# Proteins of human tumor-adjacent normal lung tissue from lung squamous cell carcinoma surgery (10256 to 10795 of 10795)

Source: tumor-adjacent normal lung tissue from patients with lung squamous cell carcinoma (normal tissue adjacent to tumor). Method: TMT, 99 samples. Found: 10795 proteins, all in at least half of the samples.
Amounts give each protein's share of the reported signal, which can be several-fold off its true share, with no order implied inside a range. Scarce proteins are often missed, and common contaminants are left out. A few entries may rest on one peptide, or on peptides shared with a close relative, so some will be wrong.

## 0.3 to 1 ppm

AATK
ACHE
ACKR1
ACKR3
ACVR1B
ADAMTS16
ADGRG5
ADHFE1
ADM
AGMAT
AMPD1
ANGPTL3
ANKHD1
ANKRD13C
ANKRD6
ANKRD62
ANO8
APEX2
ARHGAP22
ARHGEF25
ASGR2
ASPM
ATAD5
B3GNT8
BCAS4
BCDIN3D
BCL2L14
BCORL1
BHLHA15
BIRC3
BMF
BRIP1
BTG1
C16orf54
C16orf87
C1orf210
C1QTNF6
C2orf68
CACNB3
CCDC39
CCDC78
CCL20
CCM2L
CCN4
CCND3
CCR6
CD83
CDC45
CDIN1
CDKN2D
CEL
CENPK
CENPQ
CENPT
CERS3
CFAP276
CGRRF1
CHTF8
CIMIP2B
CLEC4A
CNKSR3
CNTFR
COL4A6
CPEB3
CRCP
CRISPLD1
CRY1
CSAD
DENND2C
DGKG
DISP1
DIXDC1
DNAI4
EFCAB2
EFCC1
EFNA5
EIF2AK1
ENOX2
ENSG00000130363
ENSG00000161981
ENSG00000175164
ENSG00000177125
ENSG00000185761
ENTPD6
EPAS1
ESM1
FAM110B
FAM204A
FAM234B
FAM3D
FBXL19
FGD1
FGFR3
FHAD1
FHOD3
FIRRM
FOXA2
FSBP
FSD1
FUOM
GALNT14
GLYATL2
GMNN
GNB3
GNG4
H2BC5
HAS3
HELQ
HIF1A
HLX
HMGXB3
HOXB4
HS6ST2
HYKK
ID4
IFNAR1
IGSF21
IL36A
IL36RN
IL6R
INVS
IRX5
JAG2
JMJD4
JOSD1
JRKL
KBTBD7
KCNAB1
KCNK1
KCTD16
KCTD17
KDM4C
KLF10
KLHDC7B
KLHL13
KLHL25
KLHL8
KLK11
KRCC1
KRTCAP2
KRTDAP
LDB2
LEPR
LGALS2
LIPG
LST1
LY6E
MAF
MAFK
MATK
METTL2A
MEX3C
MGAT4B
MIER2
MIER3
MIGA2
MKS1
MPHOSPH9
MSMB
MT-ND6
MTERF1
MYBL2
MYL12A
NAIF1
NET1
NFIL3
NLRC3
NRG1
NUAK1
NUDT22
NUGGC
OR4C16
ORAI2
ORC6
P4HA3
PABPC3
PADI1
PAGE2
PCLAF
PDCD1LG2
PDE1A
PDK4
PDZK1IP1
PER3
PGAP4
PIGM
PKN3
PLA2G5
PLEKHA8
PLEKHG5
PLPP1
POMC
PPP2R3B
PRDM16
PROM1
PRR3
PSMC3IP
PTHLH
PTOV1
PTPRO
RAB39B
RAB3A
RAC3
RAD51C
RADX
RBAK
RBM38
RBPMS2
RCE1
RECQL4
RELN
RETREG1
REV3L
RFWD3
RITA1
RNASE7
RNF6
RPUSD1
RTL10
RTP4
RTTN
RUNX1T1
RUSC2
RWDD2A
RXYLT1
S1PR1
SAMD8
SAMTOR
SATB1
SCMH1
SDHD
SEMA3G
SETD5
SH3GL3
SIAH2
SIX1
SKA1
SKA3
SLA
SLC16A2
SLC22A5
SLC23A2
SLC25A21
SLC27A6
SLC2A10
SLC35F5
SLC38A5
SLC44A3
SLC4A11
SLC6A8
SLC8B1
SLX4
SLX4IP
SMIM22
SMURF1
SNAI2
SOWAHB
SOX4
SPNS2
SPRY2
SRSF12
SSPN
STIL
SUGCT
SUV39H1
TCEAL9
TCTN3
TEAD4
TET2
TM2D2
TMEM104
TMEM176A
TMEM185B
TMEM208
TMEM219
TMEM38B
TMPRSS2
TNFRSF10A
TNFRSF18
TNN
TRPC6
TRPM2
TSHZ3
TSNARE1
TXNDC16
UBASH3A
UBE2L5
USP18
VIT
VSTM4
VWA3B
WSB1
XK
YY1AP1
ZBED3
ZBTB25
ZBTB38
ZBTB41
ZBTB44
ZBTB7C
ZCCHC14
ZCCHC2
ZCCHC4
ZNF12
ZNF121
ZNF250
ZNF264
ZNF32
ZNF501
ZNF562
ZNF565
ZNF580
ZNF597
ZNF623
ZNF628
ZNF664
ZNF7
ZNF776
ZNF777
ZNF853

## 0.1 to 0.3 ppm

ABCA12
ABCA13
ADAM23
ADAMTS13
AMBN
AMD1
AMIGO2
ANAPC15
ANGEL1
ARMCX4
ASPHD2
ATG4D
B4GALT5
BACC1
BBS10
BMP7
BTG3
BTLA
BTRC
C1orf226
C1orf53
CABLES2
CASD1
CASTOR1
CCDC126
CCHCR1
CCL16
CCT6B
CD19
CD22
CD28
CDC7
CDIP1
CENPX
CHGA
CLDN12
CLTCL1
CMTM7
COX4I2
CPAP
CRAMP1
CREM
CSDC2
CSGALNACT1
CXCL5
CXCL6
DCDC2B
DLX6
DNAJC6
DNMT3B
DSCAM
DUSP6
EGR1
EID2
ENSG00000255221
ENSG00000275993
ENTPD7
ESYT3
ETV1
FAM53C
FASTKD3
FAT3
FBXO17
FCMR
FOSL1
FOXF1
GCNT1
GK5
GLS2
GPR157
GPRC5B
GPRIN2
GRB14
GRHL3
GTF2H2C
GXYLT2
HIDE1
HIVEP3
HSF2
IFI6
IGFBPL1
ING2
INO80D
INPP5J
IQCE
JAZF1
JRK
KBTBD8
KCNA3
KDELR1
KIF18B
KIF21B
KIF3C
KLF6
KLHL15
KPNA5
LCMT2
LGI2
LPAR2
LRP11
LRP5
LRP8
LRRC23
LTO1
LY75
LY86
MCM10
MOSPD1
MSANTD3
MSANTD4
MTBP
MUTYH
NAV3
NECAB1
NEIL1
NELL2
NEU3
NFAM1
NIPA2
NIPAL2
NOD1
NRIP1
NRK
NXPH4
OGG1
OIP5
OIT3
P2RY1
P2RY2
PAGE2B
PCDH10
PCGF3
PDGFA
PHLPP2
PIGB
PLEKHG4B
PPM1D
PPP4R4
PRICKLE1
PRRX2
RAD54B
RAPGEF3
RAPGEF5
RARG
RTEL1
SCIMP
SEC16B
SEMA6D
SETD6
SFMBT2
SLC29A1
SLC35C1
SOX6
SP6
SPRTN
STRA6
SYBU
SYT7
TBL1Y
TBX21
TCEAL8
TCEANC2
TCF7L2
TGDS
TGFA
THAP9
TMEM248
TMEM26
TMEM79
TNIP3
TRAT1
TSHZ1
TSPAN33
TWNK
UBE2E3
UBXN8
ULBP3
UNC5C
USP45
UST
VOPP1
WDR90
XYLT1
YBX2
ZBTB9
ZDHHC9
ZFP92
ZNF142
ZNF260
ZNF267
ZNF275
ZNF282
ZNF319
ZNF324
ZNF518A
ZNF704
ZNF784
ZNF821
ZSCAN25

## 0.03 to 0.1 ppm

ASXL1
CABYR
CDC25B
CDCA7
DKK1
F2RL1
FOXO3B
HILPDA
IGFL1
IGSF9
MDM4
PDPN
PMAIP1
PROSER3
RGS1
SLC30A4
SLC36A1
ZFHX4
ZNF302
ZNF564
ZNF641